## Beta-hexosaminidase (BT_0506) in Bacteroides thetaiotaomicron

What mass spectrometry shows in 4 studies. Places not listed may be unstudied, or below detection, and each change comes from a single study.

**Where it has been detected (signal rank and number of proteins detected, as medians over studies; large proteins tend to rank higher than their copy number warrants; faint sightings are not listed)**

- cultured cells | #540 of 1800 (2 studies, 220 to 860)

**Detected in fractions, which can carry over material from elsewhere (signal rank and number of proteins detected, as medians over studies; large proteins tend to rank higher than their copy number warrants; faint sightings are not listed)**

- cultured cells, outer membrane vesicles | #13 of 760 (1 study)

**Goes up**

- Bacteroides thetaiotaomicron VPI-5482 cultures in minimal medium; egg-white protein vs glucose as sole carbon source: 61x (n=3)
- Bacteroides thetaiotaomicron VPI-5482 cultures in minimal medium; mucin vs glucose as sole carbon source: 34x (n=3)
- Bacteroides thetaiotaomicron VPI-5482 cultures in minimal medium; soy protein vs glucose as sole carbon source: 15x (n=3)
- Bacteroides thetaiotaomicron VPI-5482 cultures in minimal medium; egg-white protein vs yeast protein as sole carbon source: 22x (n=4)
- whole cells of Bacteroides thetaiotaomicron VPI-5482; rokA deletion in ppGpp0 background vs ppGpp0 alone: 2x (n=6)

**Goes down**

- outer membrane vesicles from cultures of Bacteroides thetaiotaomicron VPI-5482; glucose-6-phosphate dehydrogenase (BT1221) deletion vs wild type: 2.6x (n=5)